== C6SV78 (Ribosomal protein L15) in Glycine max ==

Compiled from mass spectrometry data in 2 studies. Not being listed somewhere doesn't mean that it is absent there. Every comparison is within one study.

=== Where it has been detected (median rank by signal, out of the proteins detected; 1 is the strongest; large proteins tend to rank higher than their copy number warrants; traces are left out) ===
seed; no. 430 of 3500 (1 study)
leaf; no. 490 of 1800 (1 study)

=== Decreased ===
first trifoliate leaves of soybean (Williams 82) seedlings grown hydroponically; low phosphate vs high phosphate: 2.2× (n=3)